Title: SM 18:1;O2/18:1

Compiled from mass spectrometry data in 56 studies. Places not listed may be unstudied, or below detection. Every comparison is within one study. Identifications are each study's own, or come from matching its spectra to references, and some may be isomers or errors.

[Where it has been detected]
blood plasma (Homo sapiens); 12 studies
liver (Mus musculus); 7 studies
blood serum (Homo sapiens); 4 studies
blood serum (Mus musculus); 4 studies
cerebral cortex (Mus musculus); 2 studies
blood plasma (Mus musculus); 2 studies
spinal cord (Mus musculus); 2 studies
cerebrum (Mus musculus); 2 studies
right ventricle (Ovis aries); 2 studies
dried blood spots (Homo sapiens); 1 study
liver (Homo sapiens); 1 study
urine (Homo sapiens); 1 study
dedifferentiated liposarcoma cells (Homo sapiens); 1 study
dermal fibroblasts (Homo sapiens); 1 study
melanoma xenograft tumor (Homo sapiens with Mus musculus); 1 study
esophagus (Homo sapiens); 1 study
HOG cells (Homo sapiens); 1 study
brain organoids (Homo sapiens); 1 study
feces (Homo sapiens); 1 study
U2OS cells (Homo sapiens); 1 study
MCF-7 cells (Homo sapiens); 1 study
T-47D cells (Homo sapiens); 1 study
A549 cells (Homo sapiens); 1 study
T3M4 cells (Homo sapiens); 1 study
temporal cortex (Brodmann area 38) (Homo sapiens); 1 study
epididymal adipose tissue (Mus musculus); 1 study
skeletal muscle (Mus musculus); 1 study
bone marrow-derived macrophages (Mus musculus); 1 study
liver tumor (Mus musculus); 1 study
cortical neurons (Mus musculus); 1 study
brain (Mus musculus); 1 study
bone marrow myeloid cells (Mus musculus); 1 study
CD4+ T cells (Mus musculus); 1 study
white adipose tissue (Myotis lucifugus); 1 study
blood plasma (Rattus norvegicus); 1 study
adult female worms (Schistosoma mansoni); 1 study
feces (microbial community with Homo sapiens); 1 study

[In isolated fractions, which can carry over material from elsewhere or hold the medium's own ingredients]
corpus luteum, lipid droplets (Bos taurus); 1 study
SH-SY5Y cells, endolysosomes (Homo sapiens); 1 study
U2OS cells, mitochondria (Homo sapiens); 1 study
U2OS cells, SMA-solubilized mitochondrial membranes (Homo sapiens); 1 study
frontal cortex, extracellular vesicles (Homo sapiens); 1 study

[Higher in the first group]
doxycycline vs no doxycycline, full-length NRF2 construct, in human A549 lung cancer cells with doxycycline-inducible NRF2 shRNA and rescue construct: 1.6x (n=4)
long-chain triglyceride ketogenic diet vs control diet, in plasma of mice bearing A375 human melanoma xenografts: 2.9x (n=11)
LCT-MCT ketogenic diet vs control diet, in plasma of mice bearing A375 human melanoma xenografts: 2.3x (n=10)
long-chain triglyceride ketogenic diet vs control diet, in plasma of mice bearing WM3000 human melanoma xenografts: 3x (n=12)
LCT-MCT ketogenic diet vs control diet, in plasma of mice bearing WM3000 human melanoma xenografts: 2.3x (n=12); this study has 4 more such comparisons
high-fat diet for 10 weeks vs chow diet, both in adult mice, in blood plasma of male C57BL/6 mice: 2.4x (n=10)
Sob-AM2 chow vs control chow in Cre-positive mice, 18 weeks after tamoxifen, in serum of Plp1-iCKO-Myrf mice: 1.7x (n=8)
acetylated LDL preload vs untreated, in bone marrow-derived macrophages from male C57BL/6J mice: 1.7x (n=4)
TLR3 ligand (48 h) vs no ligand, both preloaded with acetylated LDL, in bone marrow-derived macrophages from male C57BL/6J mice: 1.8x (n=4)
TLR3 ligand (48 h) vs untreated, TRIF knockout, in bone marrow-derived macrophages from C57BL/6J mice: 1.6x (n=4)
maternal high-fat diet vs maternal control diet, offspring on control diet, in liver of adult male C57BL/6 mice: 2x (n=5)
long-chain triglyceride ketogenic diet vs control diet, in A375 human melanoma xenograft tumors in mice: 1.6x (n=12)

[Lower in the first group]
cirrhosis vs normal liver histology, in blood plasma from adult patients undergoing surgery: 2.6x (n=20)
deoxycholic acid in drinking water vs plain water, both on chow diet, in serum of adult male C57BL/6 mice: 1.6x (n=11)
sepsis-induced indirect (extrapulmonary) ARDS vs healthy controls, in serum of adult people: 2.6x (n=30)
sepsis-induced direct (pulmonary) ARDS vs healthy controls, in serum of adult people: 1.8x (n=30)
PTEN and TP53 knockout vs wild type, both 4 months old, in human iPSC-derived brain organoids: 4.5x (n=5)
PTEN, TP53, CDKN2A and CDKN2B knockout vs wild type, both 4 months old, in human iPSC-derived brain organoids: 4.6x (n=5)
Th17 conditions vs no added cytokines, wild type, in in vitro differentiated CD4+ T cells from wild-type C57BL/6 mice: 1.7x (n=3)
cirrhosis vs normal liver, in liver biopsies from human patients: 1.6x (n=20)
macrophage Hif1a knockout vs wild type, maternal high-fat diet and control diet for offspring, in liver of adult male C57BL/6 mice: 2.7x (n=5)
Cre-positive (Myrf loss) vs Cre-negative, 12 weeks after tamoxifen, in spinal cord of Plp1-iCKO-Myrf mice: 1.9x (n=5)